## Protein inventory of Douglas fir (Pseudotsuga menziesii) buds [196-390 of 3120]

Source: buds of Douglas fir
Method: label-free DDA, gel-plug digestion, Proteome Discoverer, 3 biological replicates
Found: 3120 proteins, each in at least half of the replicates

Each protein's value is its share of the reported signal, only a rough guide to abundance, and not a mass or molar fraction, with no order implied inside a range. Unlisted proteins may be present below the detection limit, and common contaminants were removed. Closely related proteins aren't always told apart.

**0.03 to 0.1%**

| gene or accession | description |
| --- | --- |
| PSME_00000094-RA | DNA replication licensing factor MCM2 |
| PSME_00000126-RA | methylmalonate-semialdehyde dehydrogenase |
| PSME_00000183-RA | eukaryotic translation initiation factor 2 subunit 3-like |
| PSME_00000258-RA | 60S ribosomal protein L14-1 |
| PSME_00000400-RA | 60S ribosomal protein L21-1 |
| PSME_00000532-RA | ketol-acid reductoisomerase, chloroplastic |
| PSME_00000537-RA | ruBisCO large subunit-binding protein subunit alpha isoform X1 |
| PSME_00000594-RA | putative 4-hydroxy-4-methyl-2-oxoglutarate aldolase 2 |
| PSME_00000620-RA | probable aldehyde dehydrogenase |
| PSME_00000788-RA |  |
| PSME_00000923-RA | biotin carboxylase 1, chloroplastic |
| PSME_00001072-RA | alcohol dehydrogenase-like |
| PSME_00001340-RA | succinate dehydrogenase |
| PSME_00001492-RA | la protein 1 |
| PSME_00001579-RA |  |
| PSME_00001582-RA | succinyl-CoA ligase |
| PSME_00001652-RA | NADH dehydrogenase |
| PSME_00001765-RA | guanosine nucleotide diphosphate dissociation inhibitor 2 |
| PSME_00001930-RA | alanine aminotransferase 2 |
| PSME_00002055-RA | pyruvate dehydrogenase E1 component subunit beta-2, mitochondrial |
| PSME_00002107-RA | DNA replication licensing factor MCM3 |
| PSME_00002235-RA | RNA-binding protein Nova-1 isoform X2 |
| PSME_00002345-RA | aspartate aminotransferase, mitochondrial |
| PSME_00002449-RA | 60S ribosomal protein L7-2 |
| PSME_00002552-RA | universal stress protein A-like protein |
| PSME_00002559-RA | heat shock protein 83 |
| PSME_00002733-RA | linoleate 9S-lipoxygenase 6-like |
| PSME_00002971-RA | lysine--tRNA ligase-like isoform X1 |
| PSME_00002998-RA | protein DA1-related 1 |
| PSME_00003087-RA |  |
| PSME_00003121-RA | granule-bound starch synthase 1, chloroplastic/amyloplastic-like isoform X3 |
| PSME_00003134-RA | WD-40 repeat-containing protein MSI4-like |
| PSME_00003471-RA | 26S proteasome non-ATPase regulatory subunit 1 homolog A |
| PSME_00003492-RA | polyadenylate-binding protein 2 |
| PSME_00004177-RA | V-type proton ATPase catalytic subunit A |
| PSME_00004272-RA | 20 kDa chaperonin, chloroplastic |
| PSME_00004400-RA | expansin-like A1 |
| PSME_00004528-RA | cytochrome c1-2, heme protein, mitochondrial |
| PSME_00004599-RA | alanine--glyoxylate aminotransferase 2 homolog 1, mitochondrial |
| PSME_00005145-RA | ultraviolet-B receptor UVR8 |
| PSME_00005303-RA | heat shock protein 90-1 |
| PSME_00005306-RA | aconitate hydratase, cytoplasmic |
| PSME_00005372-RA | 40S ribosomal protein S3a-like |
| PSME_00005464-RA | peroxiredoxin-2B-like |
| PSME_00005860-RA | eukaryotic peptide chain release factor GTP-binding subunit, putative |
| PSME_00006277-RA | LOW QUALITY PROTEIN: acidic leucine-rich nuclear phosphoprotein 32-related protein-like |
| PSME_00006535-RA |  |
| PSME_00006612-RA | polypyrimidine tract-binding protein homolog 3-like isoform X1 |
| PSME_00007301-RA | 60S ribosomal protein L35a-3-like |
| PSME_00007486-RA | eukaryotic translation initiation factor 3 subunit I |
| PSME_00007653-RA | 40S ribosomal protein S19-3 |
| PSME_00007725-RA | cell division cycle protein 48 homolog |
| PSME_00007776-RA | protein disulfide isomerase-like protein |
| PSME_00008089-RA | ribulose bisphosphate carboxylase small chain clone 512-like |
| PSME_00008453-RA | heat shock 70 kDa protein-like |
| PSME_00008602-RA | elongation factor TuB, chloroplastic |
| PSME_00008710-RA | chaperonin CPN60-like 2, mitochondrial-like |
| PSME_00008711-RA | proteasome subunit alpha type-2-B |
| PSME_00009009-RA | adenosylhomocysteinase 1-like isoform X1 |
| PSME_00009208-RA | serine--tRNA ligase isoform X2 |
| PSME_00009413-RA | ran-binding protein 1 homolog b |
| PSME_00010101-RA | obg-like ATPase 1-like |
| PSME_00010289-RA | succinate dehydrogenase |
| PSME_00010533-RA | 60S ribosomal protein L18-2-like |
| PSME_00010569-RA | proteasome subunit alpha type-3-like |
| PSME_00010571-RA | tubulin alpha chain |
| PSME_00010968-RA | T-complex protein 1 subunit gamma |
| PSME_00011075-RA | chaperonin CPN60-2, mitochondrial |
| PSME_00011516-RA | Strictosidine synthase-like 3 |
| PSME_00011517-RA | protein ROOT HAIR DEFECTIVE 3 homolog 1 |
| PSME_00011577-RA | GDSL esterase/lipase At2g04570-like |
| PSME_00012536-RA | glutamate-1-semialdehyde 2,1-aminomutase, chloroplastic |
| PSME_00012606-RA | NAP1-related protein 2-like |
| PSME_00012821-RA | Uncharacterized protein isoform 3 |
| PSME_00012922-RA | probable NAD(P)H dehydrogenase (quinone) FQR1-like 1 |
| PSME_00013000-RA | 40S ribosomal protein S12-like |
| PSME_00013579-RA | DEAD-box ATP-dependent RNA helicase 56 |
| PSME_00013613-RA | GTP-binding nuclear protein Ran1B isoform X1 |
| PSME_00013765-RA | aldehyde dehydrogenase family 2 member B4, mitochondrial-like |
| PSME_00013867-RA | nucleosome assembly protein family |
| PSME_00014005-RA | RNA-binding family protein |
| PSME_00014230-RA | 26S proteasome non-ATPase regulatory subunit 4 homolog |
| PSME_00014613-RA | DNA replication licensing factor MCM6 |
| PSME_00015054-RA | ATP-dependent zinc metalloprotease FTSH, chloroplastic |
| PSME_00015103-RA | photosystem I reaction center subunit II, chloroplastic-like |
| PSME_00015245-RA | pentatricopeptide repeat-containing protein At4g32450, mitochondrial-like |
| PSME_00015545-RA | elongation factor Tu, mitochondrial-like isoform X1 |
| PSME_00015628-RA | 60S ribosomal protein L27-3 |
| PSME_00016010-RA | phosphoserine aminotransferase 1, chloroplastic-like |
| PSME_00016027-RA | peroxidase 12 |
| PSME_00016421-RA | L-ascorbate oxidase |
| PSME_00016643-RA | 8-hydroxygeraniol dehydrogenase-like |
| PSME_00016707-RA | ubiquitin-activating enzyme E1 2 |
| PSME_00016809-RA | pyruvate dehydrogenase E1 component subunit alpha, mitochondrial |
| PSME_00016821-RA | 40S ribosomal protein S28 |
| PSME_00016911-RA | NADP-dependent isocitrate dehydrogenase |
| PSME_00017712-RA | peroxisomal fatty acid beta-oxidation multifunctional protein AIM1 |
| PSME_00017816-RA | 60S ribosomal protein L10a-1-like |
| PSME_00017878-RA | KH domain-containing protein At5g56140 isoform X1 |
| PSME_00018352-RA | tubulin beta chain |
| PSME_00018592-RA | FRIGIDA-like protein 3 |
| PSME_00018627-RA | lactoylglutathione lyase isoform X1 |
| PSME_00018861-RA | T-complex protein 1 subunit theta-like |
| PSME_00018930-RA | mitochondrial Rho GTPase 1-like isoform X1 |
| PSME_00019291-RA | 3-isopropylmalate dehydratase, small subunit |
| PSME_00019526-RA | selenium-binding protein 1 |
| PSME_00020297-RA | acid phosphatase, putative |
| PSME_00020743-RA | 3-phosphoshikimate 1-carboxyvinyltransferase 2 |
| PSME_00021389-RA | mitochondrial phosphate carrier protein 3, mitochondrial |
| PSME_00021535-RA | aspartate-semialdehyde dehydrogenase |
| PSME_00023537-RA | 14 kDa zinc-binding protein |
| PSME_00023734-RA | T-complex protein 1 subunit delta-like |
| PSME_00024428-RA | E3 ubiquitin-protein ligase UPL2 |
| PSME_00024557-RA | histone H3.3 |
| PSME_00025101-RA | S-adenosylmethionine synthase 1 |
| PSME_00025838-RA | proliferating cell nuclear antigen |
| PSME_00025843-RA | syntaxin-22-like |
| PSME_00027089-RA | dihydrolipoyllysine-residue succinyltransferase component of 2-oxoglutarate dehydrogenase complex 2, mitochondrial-like |
| PSME_00027090-RA | dihydrolipoyllysine-residue succinyltransferase component of 2-oxoglutarate dehydrogenase complex 2, mitochondrial |
| PSME_00028700-RA | dihydrofolate reductase-like |
| PSME_00028723-RA | polyadenylate-binding protein 5 |
| PSME_00029161-RA | DNA repair protein recA homolog 3, mitochondrial isoform X1 |
| PSME_00029239-RA | Acid phosphatase 1 precursor, putative |
| PSME_00029244-RA | nucleolin |
| PSME_00029904-RA | bifunctional aspartate aminotransferase and glutamate/aspartate-prephenate aminotransferase-like |
| PSME_00030103-RA | naringenin,2-oxoglutarate 3-dioxygenase-like |
| PSME_00030425-RA | Protein disulfide-isomerase |
| PSME_00030732-RA | 60S ribosomal protein L5 |
| PSME_00030813-RA | nuclear pore complex protein NUP50A |
| PSME_00031011-RA | ribulose bisphosphate carboxylase small chain, chloroplastic-like |
| PSME_00031028-RA | UDP-glucuronic acid decarboxylase 2-like |
| PSME_00031044-RA | dnaJ protein homolog 2-like |
| PSME_00032798-RA | small nuclear ribonucleoprotein Sm D3-like |
| PSME_00032958-RA | nucleosome assembly protein 1 |
| PSME_00033145-RA | 40S ribosomal protein S15 isoform X2 |
| PSME_00033245-RA | dihydroflavonol-4-reductase |
| PSME_00033267-RA | probable methionine--tRNA ligase isoform X4 |
| PSME_00033280-RA | importin alpha, putative |
| PSME_00033349-RA | ribosomal protein L7Ae/L30e/S12e/Gadd45 family protein |
| PSME_00033547-RA | flavonoid 3',5'-methyltransferase-like |
| PSME_00033636-RA | 60S ribosomal protein L18a |
| PSME_00033862-RA | cell division cycle protein 48 homolog |
| PSME_00034257-RA | UDP-glycosyltransferase 86A1-like |
| PSME_00034312-RA | putative phosphatidylglycerol/phosphatidylinositol transfer protein DDB_G0282179 |
| PSME_00034333-RA | leucine aminopeptidase 1-like |
| PSME_00035333-RA | NADH--cytochrome b5 reductase 1-like |
| PSME_00035770-RA | nuclear pore complex protein NUP50A |
| PSME_00036125-RA | elongation factor 1-delta-like |
| PSME_00036457-RA | diaminopimelate decarboxylase 2, chloroplastic-like |
| PSME_00036597-RA | ATP-dependent Clp protease ATP-binding subunit clpA homolog CD4B, chloroplastic |
| PSME_00037004-RA | leucoanthocyanidin dioxygenase |
| PSME_00037360-RA | 60S ribosomal protein L10a-1-like |
| PSME_00037425-RA | transaldolase-like protein |
| PSME_00037696-RA | Dihydrolipoamide acetyltransferase component of pyruvate dehydrogenase isoform 3 |
| PSME_00037724-RA | malate dehydrogenase, chloroplastic |
| PSME_00037795-RA | membrane steroid-binding protein 2-like |
| PSME_00037845-RA | leucoanthocyanidin dioxygenase |
| PSME_00038015-RA | ankyrin repeat domain-containing protein 2 |
| PSME_00038031-RA | proliferating cell nuclear antigen |
| PSME_00038361-RA | methyl-CpG-binding domain-containing protein 11-like |
| PSME_00038632-RA | ribosomal L1 domain-containing protein 1 isoform X1 |
| PSME_00038947-RA | chalcone--flavonone isomerase isoform X1 |
| PSME_00039005-RA | oxygen-evolving enhancer protein 3-2, chloroplastic-like |
| PSME_00039051-RA | dirigent protein 11-like |
| PSME_00040253-RA |  |
| PSME_00040445-RA | poly(rC)-binding protein 4 |
| PSME_00040767-RA | 60S ribosomal protein L7-2 |
| PSME_00040861-RA | superoxide dismutase |
| PSME_00040920-RA | histone H4-like |
| PSME_00040999-RA | RAN GTPase-activating protein 2 |
| PSME_00042401-RA | phosphoglycerate kinase, chloroplastic |
| PSME_00042641-RA | fructose-bisphosphate aldolase 1, chloroplastic-like |
| PSME_00043581-RA | GDSL esterase/lipase At4g28780-like |
| PSME_00043603-RA | lipoxygenase homology domain-containing protein 1-like |
| PSME_00044176-RA | putative UDP-rhamnose:rhamnosyltransferase 1 |
| PSME_00044321-RA | isoflavone reductase-like protein |
| PSME_00044851-RA | isoflavone reductase-like protein |
| PSME_00046146-RA | tryptophan synthase beta chain 1 |
| PSME_00046263-RA | probable E3 ubiquitin-protein ligase ARI2 |
| PSME_00046745-RA | malate dehydrogenase, mitochondrial-like |
| PSME_00047574-RA | 40S ribosomal protein S21-2 |
| PSME_00047616-RA | glutaredoxin |
| PSME_00048212-RA |  |
| PSME_00049291-RA | profilin-1 |
| PSME_00050407-RA | ribulose bisphosphate carboxylase small chain, chloroplastic-like |
| PSME_00050431-RA | leucoanthocyanidin dioxygenase |
| PSME_00050444-RA | small ubiquitin-related modifier 1 |
| PSME_00050958-RA | acetylornithine aminotransferase, mitochondrial-like |
| PSME_00054411-RA | proteasome subunit alpha type-4 |
| PSME_00054428-RA | proteasome subunit alpha type-1-B |
| PSME_00055102-RA | probable S-adenosylmethionine-dependent methyltransferase At5g38100 |
| PSME_00055516-RA | Flavonoid 3'-hydroxylase isoform 2 |
| PSME_00055738-RA | pathogenesis-related protein 5-like |
| PSME_00055816-RA |  |
| PSME_00057090-RA | fasciclin-like arabinogalactan protein 8 |